== Uncharacterized protein (5563713), Aedes aegypti ==

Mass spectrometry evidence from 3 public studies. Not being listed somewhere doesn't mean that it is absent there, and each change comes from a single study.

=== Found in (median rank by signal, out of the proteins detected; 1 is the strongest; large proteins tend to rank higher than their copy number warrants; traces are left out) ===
  Aag-2 cells	#450 of 1400 (1 study)
  Aag-2 cells (Aedes aegypti with Chikungunya virus)	#460 of 1300 (1 study)
  midgut	#1000 of 2900 (1 study)
  testis (Aedes aegypti with Wolbachia pipientis)	#1000 of 2400 (1 study)

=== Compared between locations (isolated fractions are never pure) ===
  early embryo vs testis — Aedes aegypti — quantified only in testis (n=3)